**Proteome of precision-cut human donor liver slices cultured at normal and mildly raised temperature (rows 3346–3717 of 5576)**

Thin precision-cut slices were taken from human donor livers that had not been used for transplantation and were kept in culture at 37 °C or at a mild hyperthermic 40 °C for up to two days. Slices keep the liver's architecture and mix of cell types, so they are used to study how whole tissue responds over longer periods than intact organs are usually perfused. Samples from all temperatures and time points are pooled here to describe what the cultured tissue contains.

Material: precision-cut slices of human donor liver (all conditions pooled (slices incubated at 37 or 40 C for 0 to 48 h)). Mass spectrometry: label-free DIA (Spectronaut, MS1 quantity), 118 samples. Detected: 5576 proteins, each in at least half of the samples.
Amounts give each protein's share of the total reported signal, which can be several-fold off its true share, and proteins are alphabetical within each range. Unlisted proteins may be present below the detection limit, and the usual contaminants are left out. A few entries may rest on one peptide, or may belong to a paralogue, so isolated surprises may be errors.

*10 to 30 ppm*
• Mth938 domain-containing protein (AAMDC) [Q9H7C9]
• ABC-type organic anion transporter ABCA8 (ABCA8) [O94911]
• Abl interactor 1 (ABI1) [Q8IZP0]
• Actin-binding LIM protein 1 (ABLIM1) [O14639]
• Peroxisomal succinyl-coenzyme A thioesterase (ACOT4) [Q8N9L9]
• Adenosine deaminase (ADA) [P00813]
• ATPase family gene 2 protein homolog B (AFG2B) [Q9BVQ7]
• Afamin (AFM) [P43652]
• Arf-GAP domain and FG repeat-containing protein 1 (AGFG1) [P52594]
• Alpha-2-HS-glycoprotein (AHSG) [P02765]
• Allograft inflammatory factor 1 (AIF1) [P55008]
• RAC-alpha serine/threonine-protein kinase (AKT1) [P31749]
• Chitobiosyldiphosphodolichol beta-mannosyltransferase (ALG1) [Q9BT22]
• Dol-P-Glc:Glc(2)Man(9)GlcNAc(2)-PP-Dol alpha-1,2-glucosyltransferase (ALG10) [Q5BKT4]
• Dol-P-Man:Man(5)GlcNAc(2)-PP-Dol alpha-1,3-mannosyltransferase (ALG3) [Q92685]
• E3 ubiquitin-protein ligase AMFR (AMFR) [Q9UKV5]
• Serine/threonine-protein phosphatase 6 regulatory ankyrin repeat subunit A (ANKRD28) [O15084]
• Serine/threonine-protein phosphatase 6 regulatory ankyrin repeat subunit B (ANKRD44) [Q8N8A2]
• Anthrax toxin receptor 2 (ANTXR2) [P58335]
• AP-1 complex subunit sigma-2 (AP1S2) [P56377]
• AP-3 complex subunit sigma-1 (AP3S1) [Q92572]
• Methylthioribulose-1-phosphate dehydratase (APIP) [Q96GX9]
• ADP-ribosylation factor GTPase-activating protein 1 (ARFGAP1) [Q8N6T3]
• Rho GTPase-activating protein 35 (ARHGAP35) [Q9NRY4]
• Rho guanine nucleotide exchange factor 10-like protein (ARHGEF10L) [Q9HCE6]
• Rho guanine nucleotide exchange factor 7 (ARHGEF7) [Q14155]
• Autophagy-related protein 16-1 (ATG16L1) [Q676U5]
• Attractin (ATRN) [O75882]
• Ataxin-2-like protein (ATXN2L) [Q8WWM7]
• Barrier-to-autointegration factor (BANF1) [O75531]
• Brain acid soluble protein 1 (BASP1) [P80723]
• Bcl-2-like protein 1 (BCL2L1) [Q07817]
• Bisphosphoglycerate mutase (BPGM) [P07738]
• eIF5-mimic protein 1 (BZW2) [Q9Y6E2]
• Calcium channel flower homolog (CACFD1) [Q9UGQ2]
• Multifunctional protein CAD (CAD) [P27708]
• Calcium/calmodulin-dependent protein kinase type 1 (CAMK1) [Q14012]
• Caspase-1 (CASP1) [P29466]
• Caspase-3 (CASP3) [P42574]
• Caspase-4 (CASP4) [P49662]
• Coiled-coil and C2 domain-containing protein 1A (CC2D1A) [Q6P1N0]
• Coiled-coil domain-containing protein 90B, mitochondrial (CCDC90B) [Q9GZT6]
• Coiled-coil domain-containing protein 93 (CCDC93) [Q567U6]
• Cyclin-Y (CCNY) [Q8ND76]
• CD2-associated protein (CD2AP) [Q9Y5K6]
• Cell division cycle protein 16 homolog (CDC16) [Q13042]
• Ceramide synthase 4 (CERS4) [Q9HA82]
• Cingulin-like protein 1 (CGNL1) [Q0VF96]
• Protein cholesin (CHLSN) [Q9BRJ6]
• Neuronal acetylcholine receptor subunit beta-4 (CHRNB4) [P30926]
• Cytosolic iron-sulfur assembly component 2A (CIAO2A) [Q9H5X1]
• Cytosolic iron-sulfur assembly component 3 (CIAO3) [Q9H6Q4]
• Cytoskeleton-associated protein 5 (CKAP5) [Q14008]
• Galectin-10 (CLC) [Q05315]
• Claudin domain-containing protein 1 (CLDND1) [Q9NY35]
• Cap-specific mRNA (nucleoside-2'-O-)-methyltransferase 2 (CMTR2) [Q8IYT2]
• Collagen alpha-2(I) chain (COL1A2) [P08123]
• Collectin-11 (COLEC11) [Q9BWP8]
• COMM domain-containing protein 2 (COMMD2) [Q86X83]
• COMM domain-containing protein 4 (COMMD4) [Q9H0A8]
• Coatomer subunit gamma-2 (COPG2) [Q9UBF2]
• Cyclic AMP-responsive element-binding protein 3-like protein 3 (CREB3L3) [Q68CJ9]
• Cardiolipin synthase (CMP-forming) (CRLS1) [Q9UJA2]
• Cullin-2 (CUL2) [Q13617]
• Cullin-3 (CUL3) [Q13618]
• Transmembrane ascorbate-dependent reductase CYB561 (CYB561) [P49447]
• NADH-cytochrome b5 reductase 2 (CYB5R2) [Q6BCY4]
• Cytochrome P450 26A1 (CYP26A1) [O43174]
• Cytochrome P450 2C18 (CYP2C18) [P33260]
• Cytochrome P450 4A22 (CYP4A22) [Q5TCH4]
• Cytochrome P450 4F12 (CYP4F12) [Q9HCS2]
• Ultra-long-chain fatty acid omega-hydroxylase (CYP4F22) [Q6NT55]
• Small ribosomal subunit protein mS29 (DAP3) [P51398]
• Death-associated protein kinase 1 (DAPK1) [P53355]
• Putative hydrolase DDAH2 (DDAH2) [O95865]
• Sphingolipid delta(4)-desaturase DES1 (DEGS1) [O15121]
• Exosome complex exonuclease RRP44 (DIS3) [Q9Y2L1]
• DnaJ homolog subfamily C member 10 (DNAJC10) [Q8IXB1]
• DnaJ homolog subfamily C member 7 (DNAJC7) [Q99615]
• Desmoglein-3 (DSG3) [P32926]
• Dual specificity protein phosphatase 23 (DUSP23) [Q9BVJ7]
• Evolutionarily conserved signaling intermediate in Toll pathway, mitochondrial (ECSIT) [Q9BQ95]
• ER degradation-enhancing alpha-mannosidase-like protein 2 (EDEM2) [Q9BV94]
• ER degradation-enhancing alpha-mannosidase-like protein 3 (EDEM3) [Q9BZQ6]
• Elongator complex protein 1 (ELP1) [O95163]
• Elongator complex protein 3 (ELP3) [Q9H9T3]
• Echinoderm microtubule-associated protein-like 3 (EML3) [Q32P44]
• Ectonucleoside triphosphate diphosphohydrolase 1 (ENTPD1) [P49961]
• Laforin (EPM2A) [O95278]
• EPM2A-interacting protein 1 (EPM2AIP1) [Q7L775]
• Epidermal growth factor receptor substrate 15 (EPS15) [P42566]
• Epidermal growth factor receptor substrate 15-like 1 (EPS15L1) [Q9UBC2]
• ELKS/Rab6-interacting/CAST family member 1 (ERC1) [Q8IUD2]
• ERI1 exoribonuclease 3 (ERI3) [O43414]
• Exocyst complex component 1 (EXOC1) [Q9NV70]
• Exosome complex component 10 (EXOSC10) [Q01780]
• Exosome complex component MTR3 (EXOSC6) [Q5RKV6]
• Exosome complex component RRP42 (EXOSC7) [Q15024]
• Acyl-CoA 6-desaturase (FADS2) [O95864]
• FAS-associated factor 1 (FAF1) [Q9UNN5]
• Pseudokinase FAM20A (FAM20A) [Q96MK3]
• Fanconi anemia group D2 protein (FANCD2) [Q9BXW9]
• Low affinity immunoglobulin gamma Fc region receptor II-b (FCGR2B) [P31994]
• F-BAR domain only protein 2 (FCHO2) [Q0JRZ9]
• FYVE, RhoGEF and PH domain-containing protein 4 (FGD4) [Q96M96]
• Peptidyl-prolyl cis-trans isomerase FKBP1A (FKBP1A) [P62942]
• FAD-dependent oxidoreductase domain-containing protein 1 (FOXRED1) [Q96CU9]
• N-acetylgalactosamine-6-sulfatase (GALNS) [P34059]
• Polypeptide N-acetylgalactosaminyltransferase 1 (GALNT1) [Q10472]
• Growth arrest-specific protein 2 (GAS2) [O43903]
• Guanylate-binding protein 2 (GBP2) [P32456]
• Grancalcin (GCA) [P28676]
• Gem-associated protein 5 (GEMIN5) [Q8TEQ6]
• GRB10-interacting GYF protein 2 (GIGYF2) [Q6Y7W6]
• GTPase IMAP family member 8 (GIMAP8) [Q8ND71]
• Alpha-galactosidase A (GLA) [P06280]
• Golgi-associated plant pathogenesis-related protein 1 (GLIPR2) [Q9H4G4]
• Glycosyltransferase 8 domain-containing protein 1 (GLT8D1) [Q68CQ7]
• Neuronal membrane glycoprotein M6-a (GPM6A) [P51674]
• GRIP1-associated protein 1 (GRIPAP1) [Q4V328]
• Growth hormone-regulated TBC protein 1 (GRTP1) [Q5TC63]
• Guanylate kinase (GUK1) [Q16774]
• Glucoside xylosyltransferase 1 (GXYLT1) [Q4G148]
• HCLS1-associated protein X-1 (HAX1) [O00165]
• Hepatoma-derived growth factor-related protein 2 (HDGFL2) [Q7Z4V5]
• Hepatic and glial cell adhesion molecule (HEPACAM) [Q14CZ8]
• HIG1 domain family member 1A, mitochondrial (HIGD1A) [Q9Y241]
• Adenosine 5'-monophosphoramidase HINT3 (HINT3) [Q9NQE9]
• HLA class I histocompatibility antigen, C alpha chain (HLA-C) [P10321]
• 3-hydroxy-3-methylglutaryl-coenzyme A reductase (HMGCR) [P04035]
• Hippocalcin-like protein 1 (HPCAL1) [P37235]
• Serine protease hepsin (HPN) [P05981]
• Heparan sulfate 2-O-sulfotransferase 1 (HS2ST1) [Q7LGA3]
• Heat shock 70 kDa protein 12B (HSPA12B) [Q96MM6]
• Probable gluconokinase (IDNK) [Q5T6J7]
• Immunoglobulin heavy constant gamma 2 (IGHG2) [P01859]
• Protein Red (IK) [Q13123]
• Interleukin-1 family member 10 (IL1F10) [Q8WWZ1]
• Interleukin-1 receptor antagonist protein (IL1RN) [P18510]
• Integrin-linked kinase-associated serine/threonine phosphatase 2C (ILKAP) [Q9H0C8]
• PAK4-inhibitor INKA2 (INKA2) [Q9NTI7]
• Phosphatidylinositol 3,4,5-trisphosphate 5-phosphatase 1 (INPP5D) [Q92835]
• Interferon-stimulated gene 20 kDa protein (ISG20) [Q96AZ6]
• E3 ubiquitin-protein ligase Itchy homolog (ITCH) [Q96J02]
• Integrin alpha-3 (ITGA3) [P26006]
• Integrin alpha-6 (ITGA6) [P23229]
• Integrin beta-3 (ITGB3) [P05106]
• Inositol 1,4,5-trisphosphate-gated calcium channel ITPR1 (ITPR1) [Q14643]
• KN motif and ankyrin repeat domain-containing protein 1 (KANK1) [Q14678]
• ER lumen protein-retaining receptor 2 (KDELR2) [P33947]
• Kinesin light chain 1 (KLC1) [Q07866]
• Kinesin light chain 4 (KLC4) [Q9NSK0]
• Trans-3-hydroxy-L-proline dehydratase (L3HYPDH) [Q96EM0]
• Laminin subunit gamma-1 (LAMC1) [P11047]
• Ragulator complex protein LAMTOR1 (LAMTOR1) [Q6IAA8]
• Galectin-3 (LGALS3) [P17931]
• Leukocyte immunoglobulin-like receptor subfamily B member 5 (LILRB5) [O75023]
• Protein lin-7 homolog C (LIN7C) [Q9NUP9]
• Leucyl-cystinyl aminopeptidase (LNPEP) [Q9UIQ6]
• Leucine-rich repeat-containing protein 25 (LRRC25) [Q8N386]
• Leucine-rich repeat flightless-interacting protein 1 (LRRFIP1) [Q32MZ4]
• E3 ubiquitin-protein transferase MAEA (MAEA) [Q7L5Y9]
• Serine/threonine-protein kinase MAK (MAK) [P20794]
• Endoplasmic reticulum mannosyl-oligosaccharide 1,2-alpha-mannosidase (MAN1B1) [Q9UKM7]
• Mannan-binding lectin serine protease 1 (MASP1) [P48740]
• Colorectal mutant cancer protein (MCC) [P23508]
• Multiple coagulation factor deficiency protein 2 (MCFD2) [Q8NI22]
• Mitofusin-1 (MFN1) [Q8IWA4]
• Alpha-1,3-mannosyl-glycoprotein 4-beta-N-acetylglucosaminyltransferase B (MGAT4B) [Q9UQ53]
• Multiple inositol polyphosphate phosphatase 1 (MINPP1) [Q9UNW1]
• Target of rapamycin complex subunit LST8 (MLST8) [Q9BVC4]
• MOB-like protein phocein (MOB4) [Q9Y3A3]
• Protein MON2 homolog (MON2) [Q7Z3U7]
• Double-strand break repair protein MRE11 (MRE11) [P49959]
• Large ribosomal subunit protein uL1m (MRPL1) [Q9BYD6]
• Large ribosomal subunit protein uL14m (MRPL14) [Q6P1L8]
• Large ribosomal subunit protein uL2m (MRPL2) [Q5T653]
• Large ribosomal subunit protein uL22m (MRPL22) [Q9NWU5]
• Large ribosomal subunit protein uL24m (MRPL24) [Q96A35]
• Large ribosomal subunit protein bL28m (MRPL28) [Q13084]
• Large ribosomal subunit protein mL39 (MRPL39) [Q9NYK5]
• Large ribosomal subunit protein mL48 (MRPL48) [Q96GC5]
• Large ribosomal subunit protein mL62 (MRPL58) [Q14197]
• Small ribosomal subunit protein uS12m (MRPS12) [O15235]
• Small ribosomal subunit protein mS23 (MRPS23) [Q9Y3D9]
• Small ribosomal subunit protein mS27 (MRPS27) [Q92552]
• Small ribosomal subunit protein mS35 (MRPS35) [P82673]
• Macrophage scavenger receptor types I and II (MSR1) [P21757]
• ATP synthase F(0) complex subunit 8 (MT-ATP8) [P03928]
• Poly(A) RNA polymerase, mitochondrial (MTPAP) [Q9NVV4]
• Protein MTSS 2 (MTSS2) [Q765P7]
• Mitochondrial ubiquitin ligase activator of NFKB 1 (MUL1) [Q969V5]
• Unconventional myosin-Vb (MYO5B) [Q9ULV0]
• Unconventional myosin-VIIa (MYO7A) [Q13402]
• Unconventional myosin-IXb (MYO9B) [Q13459]
• Glutamine-dependent NAD(+) synthetase (NADSYN1) [Q6IA69]
• NEDD8-activating enzyme E1 regulatory subunit (NAE1) [Q13564]
• Serine/threonine-protein kinase Nek7 (NEK7) [Q8TDX7]
• Serine/threonine-protein kinase Nek9 (NEK9) [Q8TD19]
• Nuclear factor NF-kappa-B p105 subunit (NFKB1) [P19838]
• NHL repeat-containing protein 3 (NHLRC3) [Q5JS37]
• NLR family member X1 (NLRX1) [Q86UT6]
• Nitric oxide synthase 3 (NOS3) [P29474]
• NPC intracellular cholesterol transporter 1 (NPC1) [O15118]
• Nuclear receptor subfamily 0 group B member 1 (NR0B1) [P51843]
• Nardilysin (NRDC) [O43847]
• Neuropilin-2 (NRP2) [O60462]
• N-terminal Xaa-Pro-Lys N-methyltransferase 1 (NTMT1) [Q9BV86]
• Cytosolic Fe-S cluster assembly factor NUBP1 (NUBP1) [P53384]
• Peroxisomal coenzyme A diphosphatase NUDT7 (NUDT7) [P0C024]
• Nuclear pore complex protein Nup50 (NUP50) [Q9UKX7]
• 2-oxoglutarate and iron-dependent oxygenase domain-containing protein 3 (OGFOD3) [Q6PK18]
• Metalloendopeptidase OMA1, mitochondrial (OMA1) [Q96E52]
• Olfactory receptor 5H14 (OR5H14) [A6NHG9]
• Oxysterol-binding protein-related protein 8 (OSBPL8) [Q9BZF1]
• tRNA N6-adenosine threonylcarbamoyltransferase, mitochondrial (OSGEPL1) [Q9H4B0]
• PALM2-AKAP2 fusion protein (PALM2AKAP2) [Q9Y2D5]
• Protein PALS2 (PALS2) [Q9NZW5]
• 4'-phosphopantetheine phosphatase (PANK4) [Q9NVE7]
• Protein mono-ADP-ribosyltransferase PARP4 (PARP4) [Q9UKK3]
• Protein PBDC1 (PBDC1) [Q9BVG4]
• Pecanex-like protein 4 (PCNX4) [Q63HM2]
• 28 kDa heat- and acid-stable phosphoprotein (PDAP1) [Q13442]
• Rod cGMP-specific 3',5'-cyclic phosphodiesterase subunit alpha (PDE6A) [P16499]
• [Pyruvate dehydrogenase (acetyl-transferring)] kinase isozyme 2, mitochondrial (PDK2) [Q15119]
• Sister chromatid cohesion protein PDS5 homolog A (PDS5A) [Q29RF7]
• Sister chromatid cohesion protein PDS5 homolog B (PDS5B) [Q9NTI5]
• Peroxisomal membrane protein PEX16 (PEX16) [Q9Y5Y5]
• Peroxisomal targeting signal 1 receptor (PEX5) [P50542]
• Pleckstrin homology-like domain family B member 2 (PHLDB2) [Q86SQ0]
• Phytanoyl-CoA dioxygenase domain-containing protein 1 (PHYHD1) [Q5SRE7]
• PTB-containing, cubilin and LRP1-interacting protein (PID1) [Q7Z2X4]
• Polymeric immunoglobulin receptor (PIGR) [P01833]
• Phosphatidylinositol 3-kinase regulatory subunit alpha (PIK3R1) [P27986]
• Peptidyl-prolyl cis-trans isomerase NIMA-interacting 4 (PIN4) [Q9Y237]
• Phosphatidylinositol 5-phosphate 4-kinase type-2 gamma (PIP4K2C) [Q8TBX8]
• Phosphatidylserine decarboxylase proenzyme, mitochondrial (PISD) [Q9UG56]
• PITH domain-containing protein 1 (PITHD1) [Q9GZP4]
• Serine/threonine-protein kinase N2 (PKN2) [Q16513]
• Lysosomal phospholipase A and acyltransferase (PLA2G15) [Q8NCC3]
• Pleckstrin (PLEK) [P08567]
• Pleckstrin homology domain-containing family F member 1 (PLEKHF1) [Q96S99]
• Pleckstrin homology domain-containing family O member 2 (PLEKHO2) [Q8TD55]
• Perilipin-1 (PLIN1) [O60240]
• Pinin (PNN) [Q9H307]
• Protein O-linked-mannose beta-1,2-N-acetylglucosaminyltransferase 1 (POMGNT1) [Q8WZA1]
• Peptidyl-prolyl cis-trans isomerase-like 1 (PPIL1) [Q9Y3C6]
• Serine/threonine-protein phosphatase 2A 56 kDa regulatory subunit alpha isoform (PPP2R5A) [Q15172]
• Serine/threonine-protein phosphatase 4 regulatory subunit 1 (PPP4R1) [Q8TF05]
• Lysosomal thioesterase PPT2 (PPT2) [Q9UMR5]
• Perforin-1 (PRF1) [P14222]
• Bone marrow proteoglycan (PRG2) [P13727]
• cAMP-dependent protein kinase type II-beta regulatory subunit (PRKAR2B) [P31323]
• Protein PRRC2C (PRRC2C) [Q9Y520]
• Proteasome assembly chaperone 2 (PSMG2) [Q969U7]
• N-acetyltaurine hydrolase (PTER) [Q96BW5]
• Tyrosine-protein phosphatase non-receptor type 1 (PTPN1) [P18031]
• Tyrosine-protein phosphatase non-receptor type 2 (PTPN2) [P17706]
• Receptor-type tyrosine-protein phosphatase delta (PTPRD) [P23468]
• Receptor-type tyrosine-protein phosphatase F (PTPRF) [P10586]
• Paxillin (PXN) [P49023]
• Apoptosis-associated speck-like protein containing a CARD (PYCARD) [Q9ULZ3]
• KH domain-containing RNA-binding protein QKI (QKI) [Q96PU8]
• Ras-related protein Rab-7L1 (RAB29) [O14966]
• DNA repair protein RAD50 (RAD50) [Q92878]
• Ras-specific guanine nucleotide-releasing factor 1 (RASGRF1) [Q13972]
• Histone-binding protein RBBP4 (RBBP4) [Q09028]
• RNA-binding protein 12 (RBM12) [Q9NTZ6]
• Retinol dehydrogenase 13 (RDH13) [Q8NBN7]
• Reticulophagy regulator 2 (RETREG2) [Q8NC44]
• Replication factor C subunit 3 (RFC3) [P40938]
• Chaperone Ric-8A (RIC8A) [Q9NPQ8]
• Antiviral innate immune response receptor RIG-I (RIGI) [O95786]
• Ribosomal oxygenase 2 (RIOX2) [Q8IUF8]
• Receptor-interacting serine/threonine-protein kinase 1 (RIPK1) [Q13546]
• Ribonuclease K6 (RNASE6) [Q93091]
• Replication protein A 14 kDa subunit (RPA3) [P35244]
• Regulation of nuclear pre-mRNA domain-containing protein 1A (RPRD1A) [Q96P16]
• RRP12-like protein (RRP12) [Q5JTH9]
• Protein SCAF11 (SCAF11) [Q99590]
• Serine incorporator 1 (SERINC1) [Q9NRX5]
• Serpin A11 (SERPINA11) [Q86U17]
• Pigment epithelium-derived factor (SERPINF1) [P36955]
• Splicing factor 3B subunit 2 (SF3B2) [Q13435]
• Sideroflexin-3 (SFXN3) [Q9BWM7]
• SH2 domain-containing protein 4A (SH2D4A) [Q9H788]
• Sialic acid-binding Ig-like lectin 7 (SIGLEC7) [Q9Y286]
• S-phase kinase-associated protein 1 (SKP1) [P63208]
• Solute carrier family 12 member 4 (SLC12A4) [Q9UP95]
• Solute carrier family 12 member 7 (SLC12A7) [Q9Y666]
• Sialin (SLC17A5) [Q9NRA2]
• Electrogenic aspartate/glutamate antiporter SLC25A12, mitochondrial (SLC25A12) [O75746]
• Mitochondrial S-adenosylmethionine carrier protein (SLC25A26) [Q70HW3]
• Solute carrier family 25 member 32 (SLC25A32) [Q9H2D1]
• Solute carrier family 25 member 44 (SLC25A44) [Q96H78]
• Long-chain fatty acid transport protein 1 (SLC27A1) [Q6PCB7]
• Long-chain fatty acid transport protein 4 (SLC27A4) [Q6P1M0]
• Adenosine 3'-phospho 5'-phosphosulfate transporter 2 (SLC35B3) [Q9H1N7]
• Solute carrier family 35 member F6 (SLC35F6) [Q8N357]
• Zinc transporter ZIP11 (SLC39A11) [Q8N1S5]
• Stromal membrane-associated protein 2 (SMAP2) [Q8WU79]
• Structural maintenance of chromosomes protein 3 (SMC3) [Q9UQE7]
• Structural maintenance of chromosomes flexible hinge domain-containing protein 1 (SMCHD1) [A6NHR9]
• Cyclic GMP-AMP phosphodiesterase SMPDL3A (SMPDL3A) [Q92484]
• Sorting nexin-4 (SNX4) [O95219]
• Protein SON (SON) [P18583]
• Vinexin (SORBS3) [O60504]
• Nuclear autoantigen Sp-100 (SP100) [P23497]
• C-Jun-amino-terminal kinase-interacting protein 4 (SPAG9) [O60271]
• Protein spinster homolog 1 (SPNS1) [Q9H2V7]
• SPRY domain-containing protein 7 (SPRYD7) [Q5W111]
• Serine palmitoyltransferase 1 (SPTLC1) [O15269]
• Serine/arginine-rich splicing factor 11 (SRSF11) [Q05519]
• Serine/arginine-rich splicing factor 9 (SRSF9) [Q13242]
• FACT complex subunit SSRP1 (SSRP1) [Q08945]
• CMP-N-acetylneuraminate-beta-galactosamide-alpha-2,3-sialyltransferase 1 (ST3GAL1) [Q11201]
• StAR-related lipid transfer protein 5 (STARD5) [Q9NSY2]
• Signal transducer and activator of transcription 5B (STAT5B) [P51692]
• Signal transducer and activator of transcription 6 (STAT6) [P42226]
• Stimulator of interferon genes protein (STING1) [Q86WV6]
• Syntaxin-7 (STX7) [O15400]
• Switch-associated protein 70 (SWAP70) [Q9UH65]
• Synaptogyrin-1 (SYNGR1) [O43759]
• Antigen peptide transporter 1 (TAP1) [Q03518]
• Taste receptor type 1 member 3 (TAS1R3) [Q7RTX0]
• TBC1 domain family member 24 (TBC1D24) [Q9ULP9]
• V-type proton ATPase 116 kDa subunit a 3 (TCIRG1) [Q13488]
• Tryptophan 2,3-dioxygenase (TDO2) [P48775]
• Probable tRNA(His) guanylyltransferase (THG1L) [Q9NWX6]
• THO complex subunit 3 (THOC3) [Q96J01]
• THO complex subunit 6 (THOC6) [Q86W42]
• Thyroid hormone receptor-associated protein 3 (THRAP3) [Q9Y2W1]
• THUMP domain-containing protein 1 (THUMPD1) [Q9NXG2]
• Thy-1 membrane glycoprotein (THY1) [P04216]
• Nucleolysin TIAR (TIAL1) [Q01085]
• Mitochondrial import inner membrane translocase subunit Tim29 (TIMM29) [Q9BSF4]
• Mitochondrial import inner membrane translocase subunit Tim8 A (TIMM8A) [O60220]
• Transmembrane protein 143 (TMEM143) [Q96AN5]
• Transmembrane protein 176A (TMEM176A) [Q96HP8]
• Transmembrane protein 41A (TMEM41A) [Q96HV5]
• Transmembrane protein 50B (TMEM50B) [P56557]
• Transmembrane protein 87B (TMEM87B) [Q96K49]
• Transportin-3 (TNPO3) [Q9Y5L0]
• Tensin-3 (TNS3) [Q68CZ2]
• Tenascin-X (TNXB) [P22105]
• Mitochondrial import receptor subunit TOM40B (TOMM40L) [Q969M1]
• Tumor protein p63-regulated gene 1-like protein (TPRG1L) [Q5T0D9]
• Trafficking protein particle complex subunit 6B (TRAPPC6B) [Q86SZ2]
• Tumor susceptibility gene 101 protein (TSG101) [Q99816]
• Ubiquitin-conjugating enzyme E2 Z (UBE2Z) [Q9H832]
• Upstream-binding protein 1 (UBP1) [Q9NZI7]
• E3 ubiquitin-protein ligase UBR3 (UBR3) [Q6ZT12]
• Vesicle transport protein USE1 (USE1) [Q9NZ43]
• Ubiquitin carboxyl-terminal hydrolase 11 (USP11) [P51784]
• Prefoldin subunit 3 (VBP1) [P61758]
• Intermembrane lipid transfer protein VPS13D (VPS13D) [Q5THJ4]
• Vacuolar protein sorting-associated protein 16 homolog (VPS16) [Q9H269]
• VPS35 endosomal protein-sorting factor-like (VPS35L) [Q7Z3J2]
• Vesicle transport through interaction with t-SNAREs homolog 1B (VTI1B) [Q9UEU0]
• WASH complex subunit 4 (WASHC4) [Q2M389]
• WW domain-binding protein 2 (WBP2) [Q969T9]
• WD repeat-containing protein 13 (WDR13) [Q9H1Z4]
• WD repeat-containing protein 3 (WDR3) [Q9UNX4]
• WD repeat-containing protein 43 (WDR43) [Q15061]
• WD repeat domain phosphoinositide-interacting protein 3 (WDR45B) [Q5MNZ6]
• WD repeat-containing protein 75 (WDR75) [Q8IWA0]
• 5'-3' exoribonuclease 2 (XRN2) [Q9H0D6]
• Protein YIPF1 (YIPF1) [Q9Y548]
• Protein YIPF5 (YIPF5) [Q969M3]
• Transcriptional repressor protein YY1 (YY1) [P25490]
• AN1-type zinc finger protein 6 (ZFAND6) [Q6FIF0]
• Zinc finger protein 582 (ZNF582) [Q96NG8]